## Protein disulfide-isomerase (5570509), Aedes aegypti

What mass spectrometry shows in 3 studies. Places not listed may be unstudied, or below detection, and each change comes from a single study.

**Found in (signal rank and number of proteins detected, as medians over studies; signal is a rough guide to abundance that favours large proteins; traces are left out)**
  embryo (Aedes aegypti with Wolbachia pipientis)  no. 25 of 1000 (1 study)
  larva  no. 60 of 860 (1 study)
  testis (Aedes aegypti with Wolbachia pipientis)  no. 100 of 2400 (1 study)
  adult female  no. 170 of 450 (1 study)
  Aag-2 cells  no. 300 of 1400 (1 study)
  Aag-2 cells (Aedes aegypti with Chikungunya virus)  no. 390 of 1300 (1 study)

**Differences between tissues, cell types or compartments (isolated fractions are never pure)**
  early embryo vs testis [Aedes aegypti]: 2.2x higher (n=3)